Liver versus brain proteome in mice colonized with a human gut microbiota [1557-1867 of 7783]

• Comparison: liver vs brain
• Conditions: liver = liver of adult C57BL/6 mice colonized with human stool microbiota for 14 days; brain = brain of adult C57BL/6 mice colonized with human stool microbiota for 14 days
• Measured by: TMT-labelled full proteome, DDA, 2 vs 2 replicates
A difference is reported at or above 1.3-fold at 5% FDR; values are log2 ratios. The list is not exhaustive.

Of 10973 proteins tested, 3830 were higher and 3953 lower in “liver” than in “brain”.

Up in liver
• Ak3 GTP:AMP phosphotransferase AK3, mitochondrial [Q9WTP7]: +1.8, q=0.0006
• Jchain Immunoglobulin J chain [P01592]: +1.8, q=0.0006
• Rps7 Small ribosomal subunit protein eS7 [P62082]: +1.8, q=0.0006
• Ifitm3 Interferon-induced transmembrane protein 3 [Q9CQW9]: +1.8, q=0.0006
• Hdlbp Vigilin [Q8VDJ3]: +1.8, q=0.0006
• Trim21 E3 ubiquitin-protein ligase TRIM21 [Q62191]: +1.8, q=0.0006
• Rbp4 Retinol-binding protein 4 [Q00724]: +1.8, q=0.0006
• Bphl Serine hydrolase BPHL [Q8R164]: +1.8, q=0.0006
• Gmfg Glia maturation factor gamma [Q9ERL7]: +1.8, q=0.0006
• P01644 Ig kappa chain V-V region HP R16.7: +1.8, q=0.0006
• Ulbp1 UL16-binding protein 1 [Q8HWA3]: +1.8, q=0.0008
• Aacs Acetoacetyl-CoA synthetase [Q9D2R0]: +1.8, q=0.0006
• Lamp2 Lysosome-associated membrane glycoprotein 2 [P17047]: +1.8, q=0.0006
• Mavs Mitochondrial antiviral-signaling protein [Q8VCF0]: +1.8, q=0.0006
• Etnk2 Ethanolamine kinase 2 [A7MCT6]: +1.8, q=0.0006
• Cbr4 3-oxoacyl-[acyl-carrier-protein] reductase [Q91VT4]: +1.8, q=0.0006
• Stap2 Signal-transducing adaptor protein 2 [Q8R0L1]: +1.8, q=0.0007
• Tcea3 Transcription elongation factor A protein 3 [P23881]: +1.8, q=0.0009
• Ppara Peroxisome proliferator-activated receptor alpha [P23204]: +1.8, q=0.0006
• Ehbp1l1 EH domain-binding protein 1-like protein 1 [Q99MS7]: +1.8, q=0.002
• Slc2a9 Solute carrier family 2, facilitated glucose transporter member 9 [Q3T9X0]: +1.8, q=0.006
• Serpina3m Serine protease inhibitor A3M [Q03734]: +1.8, q=0.001
• Prss2 Anionic trypsin-2 [P07146]: +1.8, q=0.02
• Mrc1 Macrophage mannose receptor 1 [Q61830]: +1.8, q=0.0008
• Dhrs3 Short-chain dehydrogenase/reductase 3 [O88876]: +1.8, q=0.0006
• Dad1 Dolichyl-diphosphooligosaccharide--protein glycosyltransferase subunit DAD1 [P61804]: +1.8, q=0.0006
• Lgals4 Galectin-4 [Q8K419]: +1.8, q=0.0007
• Rnft1 E3 ubiquitin-protein ligase RNFT1 [Q9DCN7]: +1.8, q=0.0006
• Tap1 Antigen peptide transporter 1 [P21958]: +1.8, q=0.0006
• Clec4f C-type lectin domain family 4 member F [P70194]: +1.8, q=0.0006
• Cyp2j6 Cytochrome P450 2J6 [O54750]: +1.8, q=0.0006
• Iyd Iodotyrosine deiodinase 1 [Q9DCX8]: +1.8, q=0.0006
• Maob Amine oxidase [flavin-containing] B [Q8BW75]: +1.8, q=0.0006
• Gm2663 Predicted gene 2663 [F6R7E8]: +1.8, q=0.02
• Slc25a21 Mitochondrial 2-oxodicarboxylate carrier [Q8BZ09]: +1.8, q=0.0006
• Slc25a45 Solute carrier family 25 member 45 [Q8CFJ7]: +1.8, q=0.0006
• Dsg2 Desmoglein-2 [O55111]: +1.8, q=0.0006
• Gsap Gamma-secretase-activating protein [Q3TCV3]: +1.8, q=0.0006
• Htatip2 Protein HTATIP2 [Q9Z2G9]: +1.8, q=0.0006
• Apon Apolipoprotein N [G3X9D6]: +1.8, q=0.0006
• Ighv1-62-2 Immunoglobulin heavy variable 1-62-2 [A0A075B680]: +1.8, q=0.003
• C5 Complement C5 [P06684]: +1.8, q=0.0007
• Mlxipl Carbohydrate-responsive element-binding protein [Q99MZ3]: +1.8, q=0.0006
• Chia Acidic mammalian chitinase [Q91XA9]: +1.8, q=0.0006
• Isoc2a Isochorismatase domain-containing protein 2A [P85094]: +1.8, q=0.0006
• Psmb8 Proteasome subunit beta type-8 [P28063]: +1.8, q=0.0006
• Lrrc28 Leucine-rich repeat-containing protein 28 [Q3TX51]: +1.7, q=0.0008
• Rpl38 Large ribosomal subunit protein eL38 [Q9JJI8]: +1.7, q=0.0006
• Rpn1 Dolichyl-diphosphooligosaccharide--protein glycosyltransferase subunit 1 [Q91YQ5]: +1.7, q=0.0006
• Akr7a2 Aflatoxin B1 aldehyde reductase member 2 [Q8CG76]: +1.7, q=0.0006
• Tmem214 Transmembrane protein 214 [Q8BM55]: +1.7, q=0.0006
• Lman2 Vesicular integral-membrane protein VIP36 [Q9DBH5]: +1.7, q=0.0006
• Yif1a Protein YIF1A [Q91XB7]: +1.7, q=0.001
• Slc25a1 Tricarboxylate transport protein, mitochondrial [Q8JZU2]: +1.7, q=0.0006
• Rpl37 Large ribosomal subunit protein eL37 [Q9D823]: +1.7, q=0.0006
• Sp100 Nuclear autoantigen Sp-100 [O35892]: +1.7, q=0.0007
• Masp2 Mannan-binding lectin serine protease 2 [Q91WP0]: +1.7, q=0.0006
• Igkv9-124 Immunoglobulin kappa chain variable 9-124 [A0A075B5K2]: +1.7, q=0.006
• Serpina10 Protein Z-dependent protease inhibitor [Q8R121]: +1.7, q=0.0006
• Sirt6 NAD-dependent protein deacylase sirtuin-6 [P59941]: +1.7, q=0.002
• Cfb Complement factor B [P04186]: +1.7, q=0.0007
• Gsdmd Gasdermin-D [Q9D8T2]: +1.7, q=0.0006
• Tram2 Translocating chain-associated membrane protein 2 [Q924Z5]: +1.7, q=0.0006
• Pzp Pregnancy zone protein [Q61838]: +1.7, q=0.001
• Pnpo Pyridoxine-5'-phosphate oxidase [Q91XF0]: +1.7, q=0.0006
• Pter N-acetyltaurine hydrolase [Q60866]: +1.7, q=0.0006
• Fn1 Fibronectin [P11276]: +1.7, q=0.0006
• Rpl12 Large ribosomal subunit protein uL11 [P35979]: +1.7, q=0.0006
• Cluh Clustered mitochondria protein homolog [Q5SW19]: +1.7, q=0.0006
• Rpl17 Large ribosomal subunit protein uL22 [Q9CPR4]: +1.7, q=0.0006
• Slc16a12 Monocarboxylate transporter 12 [Q8BGC3]: +1.7, q=0.0006
• Ldhd Probable D-lactate dehydrogenase, mitochondrial [Q7TNG8]: +1.7, q=0.0009
• Isg15 Ubiquitin-like protein ISG15 [Q64339]: +1.7, q=0.0006
• Srpra Signal recognition particle receptor subunit alpha [Q9DBG7]: +1.7, q=0.0006
• Pck1 Phosphoenolpyruvate carboxykinase, cytosolic [GTP] [Q9Z2V4]: +1.7, q=0.0006
• Amacr Alpha-methylacyl-CoA racemase [O09174]: +1.7, q=0.0006
• Akr1a1 Aldo-keto reductase family 1 member A1 [Q9JII6]: +1.7, q=0.0006
• Slc39a4 Zinc transporter ZIP4 [Q78IQ7]: +1.7, q=0.0006
• C2cd2 C2 domain-containing protein 2 [E9Q3C1]: +1.7, q=0.0006
• Bhmt2 S-methylmethionine--homocysteine S-methyltransferase BHMT2 [Q91WS4]: +1.7, q=0.0006
• Sar1b Small COPII coat GTPase SAR1B [Q9CQC9]: +1.7, q=0.0006
• Fam114a1 Protein Noxp20 [Q9D281]: +1.7, q=0.0006
• Sdr42e1 Short-chain dehydrogenase/reductase family 42E member 1 [Q9D665]: +1.7, q=0.0006
• Hsd17b11 Estradiol 17-beta-dehydrogenase 11 [Q9EQ06]: +1.7, q=0.0006
• Ddc Aromatic-L-amino-acid decarboxylase [O88533]: +1.7, q=0.0006
• Rpl13a Large ribosomal subunit protein uL13 [P19253]: +1.7, q=0.0006
• Tjp3 Tight junction protein ZO-3 [Q9QXY1]: +1.7, q=0.0006
• Stab2 Stabilin-2 [Q8R4U0]: +1.7, q=0.0006
• Hba Hemoglobin subunit alpha [P01942]: +1.7, q=0.004
• Rplp2 Large ribosomal subunit protein P2 [P99027]: +1.7, q=0.0006
• Hbb-bs Beta-globin [A8DUK4]: +1.7, q=0.003
• H2-Q8 H-2 class I histocompatibility antigen, Q8 alpha chain [P14430]: +1.7, q=0.0007
• Rnf135 E3 ubiquitin-protein ligase RNF135 [Q9CWS1]: +1.7, q=0.0006
• Slc22a7 Solute carrier family 22 member 7 [Q91WU2]: +1.7, q=0.0006
• Ccs Copper chaperone for superoxide dismutase [Q9WU84]: +1.7, q=0.0006
• Glo1 Lactoylglutathione lyase [Q9CPU0]: +1.7, q=0.0006
• Ostc Oligosaccharyltransferase complex subunit OSTC [Q78XF5]: +1.7, q=0.0006
• Rps9 Small ribosomal subunit protein uS4 [Q6ZWN5]: +1.7, q=0.0006
• Edem1 ER degradation-enhancing alpha-mannosidase-like protein 1 [Q925U4]: +1.7, q=0.0009
• Pgcka1 PDCD10 and GCKIII kinases-associated protein 1 [Q99K99]: +1.7, q=0.0006
• Hnf4a Hepatocyte nuclear factor 4-alpha [P49698]: +1.7, q=0.0008
• Phkg2 Phosphorylase b kinase gamma catalytic chain, liver/testis isoform [Q9DB30]: +1.7, q=0.0006
• Dnajc3 DnaJ homolog subfamily C member 3 [Q91YW3]: +1.7, q=0.0006
• Hsd17b8 (3R)-3-hydroxyacyl-CoA dehydrogenase [P50171]: +1.7, q=0.0006
• Msrb1 Methionine-R-sulfoxide reductase B1 [Q9JLC3]: +1.7, q=0.001
• Rps13 Small ribosomal subunit protein uS15 [P62301]: +1.7, q=0.0006
• Zfp777 Zinc finger protein 777 [B9EKF4]: +1.7, q=0.0006
• Yap1 Transcriptional coactivator YAP1 [P46938]: +1.7, q=0.0006
• Etnppl Ethanolamine-phosphate phospho-lyase [Q8BWU8]: +1.7, q=0.0006
• Etfbkmt Electron transfer flavoprotein beta subunit lysine methyltransferase [Q80ZM3]: +1.7, q=0.0006
• Cyp3a16 Cytochrome P450 3A16 [Q64481]: +1.7, q=0.003
• Akr1b7 Aldo-keto reductase family 1 member B7 [P21300]: +1.7, q=0.0006
• Parp14 Protein mono-ADP-ribosyltransferase PARP14 [Q2EMV9]: +1.7, q=0.0006
• Prkd3 Serine/threonine-protein kinase D3 [Q8K1Y2]: +1.7, q=0.0007
• Treml1 Trem-like transcript 1 protein [Q8K558]: +1.7, q=0.001
• Rpl21 Large ribosomal subunit protein eL21 [O09167]: +1.7, q=0.0006
• Inhca Inhibitor of carbonic anhydrase [Q9DBD0]: +1.7, q=0.0006
• Itga9 Integrin alpha-9 [B8JK39]: +1.7, q=0.0006
• Rpl22 Large ribosomal subunit protein eL22 [P67984]: +1.7, q=0.0006
• Tmem135 Transmembrane protein 135 [Q9CYV5]: +1.7, q=0.0008
• Hint2 Adenosine 5'-monophosphoramidase HINT2 [Q9D0S9]: +1.7, q=0.0006
• Ash1l Histone-lysine N-methyltransferase ASH1L [Q99MY8]: +1.7, q=0.0006
• Acot12 Acetyl-coenzyme A thioesterase [Q9DBK0]: +1.7, q=0.0006
• Rps20 Small ribosomal subunit protein uS10 [P60867]: +1.7, q=0.0008
• Fndc3a Fibronectin type-III domain-containing protein 3A [Q8BX90]: +1.7, q=0.0006
• Trmt44 Probable tRNA (uracil-O(2)-)-methyltransferase [Q9D2Q2]: +1.7, q=0.0006
• L3hypdh Trans-L-3-hydroxyproline dehydratase [Q9CXA2]: +1.7, q=0.0006
• Rps2 Small ribosomal subunit protein uS5 [P25444]: +1.7, q=0.0006
• Nin Ninein [Q61043]: +1.7, q=0.0006
• Papss2 Bifunctional 3'-phosphoadenosine 5'-phosphosulfate synthase 2 [O88428]: +1.7, q=0.0006
• Aldh3a2 Aldehyde dehydrogenase family 3 member A2 [P47740]: +1.7, q=0.0006
• Golim4 Golgi integral membrane protein 4 [Q8BXA1]: +1.7, q=0.0006
• Mocs2 Molybdopterin synthase catalytic subunit [Q9Z223]: +1.7, q=0.0006
• Apoh Beta-2-glycoprotein 1 [Q01339]: +1.7, q=0.0006
• Dnase2 Deoxyribonuclease-2-alpha [P56542]: +1.7, q=0.0006
• Map2k3 Dual specificity mitogen-activated protein kinase kinase 3 [O09110]: +1.7, q=0.0006
• Scrn2 Secernin-2 [Q8VCA8]: +1.7, q=0.0009
• Acot3 Acyl-coenzyme A thioesterase 3 [Q9QYR7]: +1.7, q=0.0007
• Rps11 Small ribosomal subunit protein uS17 [P62281]: +1.7, q=0.0006
• Ntn4 Netrin-4 [Q9JI33]: +1.7, q=0.01
• Dpagt1 UDP-N-acetylglucosamine--dolichyl-phosphate N-acetylglucosaminephosphotransferase [P42867]: +1.7, q=0.0006
• Ighg2c Immunoglobulin heavy constant gamma 2C [F6TQW2]: +1.7, q=0.001
• Rps3 Small ribosomal subunit protein uS3 [P62908]: +1.7, q=0.0006
• Cd300lg CMRF35-like molecule 9 [Q1ERP8]: +1.7, q=0.0006
• Slc22a2 Solute carrier family 22 member 2 [O70577]: +1.7, q=0.0007
• Calr Calreticulin [P14211]: +1.7, q=0.0006
• Sqor Sulfide:quinone oxidoreductase, mitochondrial [Q9R112]: +1.7, q=0.0006
• Slc10a5 Sodium/bile acid cotransporter 5 [Q5PT54]: +1.7, q=0.0006
• Lss Lanosterol synthase [Q8BLN5]: +1.7, q=0.001
• Sod1 Superoxide dismutase [Cu-Zn] [P08228]: +1.7, q=0.0006
• Ambp Protein AMBP [Q07456]: +1.7, q=0.0006
• Cyth4 Cytohesin-4 [Q80YW0]: +1.7, q=0.003
• C2 Complement C2 [P21180]: +1.6, q=0.001
• Rps25 Small ribosomal subunit protein eS25 [P62852]: +1.6, q=0.0006
• Aldh1a3 Retinaldehyde dehydrogenase 3 [Q9JHW9]: +1.6, q=0.0007

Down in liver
• Pafah1b2 Platelet-activating factor acetylhydrolase IB subunit alpha2 [Q61206]: -2.0, q=0.0006
• Iqsec1 IQ motif and SEC7 domain-containing protein 1 [Q8R0S2]: -2.0, q=0.0006
• Dlgap4 Disks large-associated protein 4 [B1AZP2]: -2.0, q=0.0006
• Plppr4 Phospholipid phosphatase-related protein type 4 [Q7TME0]: -2.0, q=0.0006
• Calm1 Calmodulin-1 [P0DP26]: -2.0, q=0.0006
• Rufy3 Protein RUFY3 [Q9D394]: -2.0, q=0.0007
• Hsbp1 Heat shock factor-binding protein 1 [Q9CQZ1]: -2.0, q=0.0006
• Sptbn1 Spectrin beta chain, non-erythrocytic 1 [Q62261]: -2.0, q=0.0006
• Ptprn2 Receptor-type tyrosine-protein phosphatase N2 [P80560]: -2.0, q=0.0006
• Wipf3 WAS/WASL-interacting protein family member 3 [P0C7L0]: -2.0, q=0.0006
• Epn2 Epsin-2 [Q8CHU3]: -2.0, q=0.0006
• Rims1 Regulating synaptic membrane exocytosis protein 1 [Q99NE5]: -2.0, q=0.0006
• Ppme1 Protein phosphatase methylesterase 1 [Q8BVQ5]: -2.0, q=0.0006
• Plxna1 Plexin-A1 [P70206]: -2.0, q=0.0006
• Scgn Secretagogin [Q91WD9]: -2.0, q=0.0006
• Mpp3 MAGUK p55 subfamily member 3 [O88910]: -2.0, q=0.001
• Kcnn3 Small conductance calcium-activated potassium channel protein 3 [P58391]: -2.0, q=0.0008
• Fam234b Protein FAM234B [Q8BYI8]: -2.0, q=0.0007
• Amer2 APC membrane recruitment protein 2 [Q8CCJ4]: -2.0, q=0.0007
• Tmem100 Transmembrane protein 100 [Q9CQG9]: -2.0, q=0.0006
• Gria3 Glutamate receptor 3 [Q9Z2W9]: -2.0, q=0.008
• Nt5c1a Cytosolic 5'-nucleotidase 1A [A3KFX0]: -2.0, q=0.001
• Ggps1 Geranylgeranyl pyrophosphate synthase [Q9WTN0]: -2.0, q=0.0006
• Lrrtm1 Leucine-rich repeat transmembrane neuronal protein 1 [Q8K377]: -2.0, q=0.0008
• Gng7 Guanine nucleotide-binding protein G(I)/G(S)/G(O) subunit gamma-7 [Q61016]: -2.0, q=0.0006
• Doc2a Double C2-like domain-containing protein alpha [Q7TNF0]: -2.0, q=0.0006
• Sptan1 Spectrin alpha chain, non-erythrocytic 1 [P16546]: -2.0, q=0.0006
• Zfat Zinc finger protein ZFAT [Q7TS63]: -2.0, q=0.0009
• Znf827 Zinc finger protein 827 [Q505G8]: -2.0, q=0.0007
• Q8BWG4 Uncharacterized protein KIAA1755 homolog: -2.0, q=0.0006
• Slc6a5 Sodium- and chloride-dependent glycine transporter 2 [Q761V0]: -2.0, q=0.001
• Lrch2 Leucine-rich repeat and calponin homology domain-containing protein 2 [Q3UMG5]: -2.0, q=0.0006
• Ephb2 Ephrin type-B receptor 2 [P54763]: -2.0, q=0.0006
• Kcnma1 Calcium-activated potassium channel subunit alpha-1 [Q08460]: -2.0, q=0.0007
• Mapk1 Mitogen-activated protein kinase 1 [P63085]: -2.0, q=0.0006
• Psip1 PC4 and SFRS1-interacting protein [Q99JF8]: -2.0, q=0.0006
• Sh2d5 SH2 domain-containing protein 5 [Q8JZW5]: -2.0, q=0.0007
• Dgki Diacylglycerol kinase iota [D3YWQ0]: -2.0, q=0.0008
• Dclk2 Serine/threonine-protein kinase DCLK2 [Q6PGN3]: -2.0, q=0.0006
• Gsk3b Glycogen synthase kinase-3 beta [Q9WV60]: -2.0, q=0.0006
• Nrg2 Pro-neuregulin-2, membrane-bound isoform [P56974]: -2.0, q=0.0006
• Cttnbp2 Cortactin-binding protein 2 [B9EJA2]: -2.0, q=0.0007
• Pgbd5 PiggyBac transposable element-derived protein 5 [D3YZI9]: -2.0, q=0.0008
• Fkbp1b Peptidyl-prolyl cis-trans isomerase FKBP1B [Q9Z2I2]: -2.0, q=0.0006
• Edil3 EGF-like repeat and discoidin I-like domain-containing protein 3 [O35474]: -2.0, q=0.0006
• Ankrd29 Ankyrin repeat domain 29 [D3YVV3]: -2.0, q=0.0008
• Gria4 Glutamate receptor 4 [Q9Z2W8]: -2.0, q=0.0006
• Evl Ena/VASP-like protein [P70429]: -2.0, q=0.0006
• Reep2 Receptor expression-enhancing protein 2 [Q8VCD6]: -2.0, q=0.0006
• Gspt2 Eukaryotic peptide chain release factor GTP-binding subunit ERF3B [Q149F3]: -2.0, q=0.0006
• Actn2 Alpha-actinin-2 [Q9JI91]: -2.0, q=0.0009
• Slc44a1 Choline transporter-like protein 1 [Q6X893]: -2.0, q=0.0006
• Stmn2 Stathmin-2 [P55821]: -2.0, q=0.0008
• Serpinb1b Leukocyte elastase inhibitor B [Q8VHP7]: -2.0, q=0.002
• Rilpl1 RILP-like protein 1 [Q9JJC6]: -2.0, q=0.0006
• Me3 NADP-dependent malic enzyme, mitochondrial [Q8BMF3]: -2.0, q=0.0006
• Lancl2 LanC-like protein 2 [Q9JJK2]: -2.0, q=0.0006
• Prickle2 Prickle-like protein 2 [Q80Y24]: -2.0, q=0.0006
• Adgrb3 Adhesion G protein-coupled receptor B3 [Q80ZF8]: -2.0, q=0.0006
• Cadm1 Cell adhesion molecule 1 [Q8R5M8]: -2.0, q=0.0006
• Tmsb15b1 Thymosin beta [A2AF33]: -2.0, q=0.0006
• Rgs20 Regulator of G-protein signaling 20 [Q9QZB1]: -2.0, q=0.0009
• Slc35d3 Solute carrier family 35 member D3 [Q8BGF8]: -2.0, q=0.002
• Larp6 La-related protein 6 [Q8BN59]: -2.0, q=0.0008
• Iglon5 IgLON family member 5 [Q8HW98]: -2.0, q=0.0006
• Nckap1 Nck-associated protein 1 [P28660]: -2.0, q=0.0006
• Ppm1h Protein phosphatase 1H [Q3UYC0]: -2.0, q=0.0006
• Tmem132a Transmembrane protein 132A [Q922P8]: -2.0, q=0.0008
• Scn1b Sodium channel regulatory subunit beta-1 [P97952]: -2.0, q=0.001
• Fgf12 Fibroblast growth factor 12 [P61329]: -2.0, q=0.0006
• Pianp PILR alpha-associated neural protein [Q6P1B3]: -2.0, q=0.001
• Grm5 Metabotropic glutamate receptor 5 [Q3UVX5]: -2.0, q=0.0007
• Tceal1 Transcription elongation factor A protein-like 1 [Q921P9]: -2.0, q=0.0008
• Nwd2 NACHT and WD repeat domain-containing protein 2 [Q6P5U7]: -1.9, q=0.0007
• Gng10 Guanine nucleotide-binding protein G(I)/G(S)/G(O) subunit gamma-10 [Q9CXP8]: -1.9, q=0.0006
• Sbk1 Serine/threonine-protein kinase SBK1 [Q8QZX0]: -1.9, q=0.0006
• Hid1 Protein HID1 [Q8R1F6]: -1.9, q=0.0009
• Aoc1 Diamine oxidase [copper-containing] [Q8JZQ5]: -1.9, q=0.0006
• Ankrd63 Ankyrin repeat domain-containing protein 63 [A2ARS0]: -1.9, q=0.0006
• Dtd1 D-aminoacyl-tRNA deacylase 1 [Q9DD18]: -1.9, q=0.0006
• Efnb2 Ephrin-B2 [P52800]: -1.9, q=0.0006
• Cntnap2 Contactin-associated protein-like 2 [Q9CPW0]: -1.9, q=0.0008
• Rab30 Ras-related protein Rab-30 [Q923S9]: -1.9, q=0.0006
• Fam171b Protein FAM171B [Q14CH0]: -1.9, q=0.0006
• Lmln Leishmanolysin-like peptidase [Q8BMN4]: -1.9, q=0.0006
• Anks1b Ankyrin repeat and sterile alpha motif domain-containing protein 1B [Q8BIZ1]: -1.9, q=0.0008
• Jpt1 Jupiter microtubule associated homolog 1 [P97825]: -1.9, q=0.0006
• Scg5 Neuroendocrine protein 7B2 [P12961]: -1.9, q=0.0006
• Cdh19 Cadherin 19, type 2 [E9Q3A7]: -1.9, q=0.0008
• Cbln4 Cerebellin-4 [Q8BME9]: -1.9, q=0.001
• Shank3 SH3 and multiple ankyrin repeat domains protein 3 [Q4ACU6]: -1.9, q=0.0006
• Atp6v1h V-type proton ATPase subunit H [Q8BVE3]: -1.9, q=0.0006
• Adcy9 Adenylate cyclase type 9 [P51830]: -1.9, q=0.0006
• Rala Ras-related protein Ral-A [P63321]: -1.9, q=0.0007
• Nrxn2 Neurexin-2 [E9Q7X7]: -1.9, q=0.0006
• Mboat2 Membrane-bound glycerophospholipid O-acyltransferase 2 [Q8R3I2]: -1.9, q=0.0006
• Atp6v1e1 V-type proton ATPase subunit E 1 [P50518]: -1.9, q=0.0006
• Myh10 Myosin-10 [Q61879]: -1.9, q=0.0006
• Ndrg3 Protein NDRG3 [Q9QYF9]: -1.9, q=0.0008
• Pcsk2 Neuroendocrine convertase 2 [P21661]: -1.9, q=0.0009
• Ap2m1 AP-2 complex subunit mu [P84091]: -1.9, q=0.0006
• Myef2 Myelin expression factor 2 [Q8C854]: -1.9, q=0.0006
• Ano3 Anoctamin-3 [A2AHL1]: -1.9, q=0.0008
• Abcb9 ABC-type oligopeptide transporter ABCB9 [Q9JJ59]: -1.9, q=0.0008
• Cracdl Capping protein-inhibiting regulator of actin-like [E9Q3M9]: -1.9, q=0.0006
• Specc1 Cytospin-B [Q5SXY1]: -1.9, q=0.0006
• Thsd7a Thrombospondin type-1 domain-containing protein 7A [Q69ZU6]: -1.9, q=0.0006
• Ppp1cc Serine/threonine-protein phosphatase PP1-gamma catalytic subunit [P63087]: -1.9, q=0.0006
• Kif1a Kinesin-like protein KIF1A [P33173]: -1.9, q=0.0006
• Ggt7 Glutathione hydrolase 7 [Q99JP7]: -1.9, q=0.003
• Clta Clathrin light chain A [O08585]: -1.9, q=0.0006
• Stxbp5 Syntaxin-binding protein 5 [Q8K400]: -1.9, q=0.0006
• Sugp2 SURP and G-patch domain-containing protein 2 [Q8CH09]: -1.9, q=0.0009
• Cacng2 Voltage-dependent calcium channel gamma-2 subunit [O88602]: -1.9, q=0.001
• Cdh8 Cadherin-8 [P97291]: -1.9, q=0.0009
• Ywhae 14-3-3 protein epsilon [P62259]: -1.9, q=0.0006
• Jakmip1 Janus kinase and microtubule-interacting protein 1 [Q8BVL9]: -1.9, q=0.0006
• Lhfpl3 LHFPL tetraspan subfamily member 3 protein [Q9CTN8]: -1.9, q=0.0006
• Lancl3 LanC-like protein 3 [Q8CD19]: -1.9, q=0.0006
• Atp6ap1 V-type proton ATPase subunit S1 [Q9R1Q9]: -1.9, q=0.0007
• Agap1 Arf-GAP with GTPase, ANK repeat and PH domain-containing protein 1 [Q8BXK8]: -1.9, q=0.0006
• Unc13a Protein unc-13 homolog A [Q4KUS2]: -1.9, q=0.0008
• Micu3 Calcium uptake protein 3, mitochondrial [Q9CTY5]: -1.9, q=0.0006
• Osbpl6 Oxysterol-binding protein-related protein 6 [Q8BXR9]: -1.9, q=0.0006
• Mef2c Myocyte-specific enhancer factor 2C [Q8CFN5]: -1.9, q=0.0006
• Epha7 Ephrin type-A receptor 7 [Q61772]: -1.9, q=0.0006
• Pip4k2b Phosphatidylinositol 5-phosphate 4-kinase type-2 beta [Q80XI4]: -1.9, q=0.0006
• Trio Triple functional domain protein [Q0KL02]: -1.9, q=0.0006
• Pcdhgc5 Pcdhgc5 protein [Q91XW9]: -1.9, q=0.0007
• Inpp4a Inositol polyphosphate-4-phosphatase type I A [Q9EPW0]: -1.9, q=0.0006
• Drd1 D(1A) dopamine receptor [Q61616]: -1.9, q=0.0007
• Cdk16 Cyclin-dependent kinase 16 [Q04735]: -1.9, q=0.0006
• Nipal3 NIPA-like protein 3 [Q8BGN5]: -1.9, q=0.0007
• Kcnc2 Voltage-gated potassium channel KCNC2 [Q14B80]: -1.9, q=0.0009
• Clvs2 Clavesin-2 [Q8BG92]: -1.9, q=0.001
• Asic1 Acid-sensing ion channel 1 [Q6NXK8]: -1.9, q=0.0007
• Sfxn4 Sideroflexin-4 [Q925N1]: -1.9, q=0.0007
• Dact3 Dapper homolog 3 [Q0PHV7]: -1.9, q=0.0006
• Rab33a Ras-related protein Rab-33A [P97950]: -1.9, q=0.0006
• Necab2 N-terminal EF-hand calcium-binding protein 2 [Q91ZP9]: -1.9, q=0.0006
• Slc25a12 Electrogenic aspartate/glutamate antiporter SLC25A12, mitochondrial [Q8BH59]: -1.9, q=0.0006
• Strip2 Striatin-interacting proteins 2 [Q8C9H6]: -1.9, q=0.0007
• Tmeff1 Tomoregulin-1 [Q6PFE7]: -1.9, q=0.0006
• Rock2 Rho-associated protein kinase 2 [P70336]: -1.9, q=0.0006
• Rhof Rho-related GTP-binding protein RhoF [Q8BYP3]: -1.9, q=0.0006
• Kcnab1 Voltage-gated potassium channel subunit beta-1 [P63143]: -1.9, q=0.0006
• Stx7 Syntaxin-7 [O70439]: -1.9, q=0.0006
• Nbea Neurobeachin [Q9EPN1]: -1.9, q=0.0006
• Bace1 Beta-secretase 1 [P56818]: -1.9, q=0.0006
• Idh3a Isocitrate dehydrogenase [NAD] subunit alpha, mitochondrial [Q9D6R2]: -1.9, q=0.0006
• Coro2a Coronin-2A [Q8C0P5]: -1.9, q=0.0006
• Impact Protein IMPACT [O55091]: -1.9, q=0.0006
• Ipcef1 Interactor protein for cytohesin exchange factors 1 [Q5DU31]: -1.9, q=0.0006
• Pafah1b3 Platelet-activating factor acetylhydrolase IB subunit alpha1 [Q61205]: -1.9, q=0.0006
• Nrip2 Nuclear receptor-interacting protein 2 [Q9JHR9]: -1.9, q=0.0006
• Slitrk3 SLIT and NTRK-like protein 3 [Q810B9]: -1.9, q=0.0006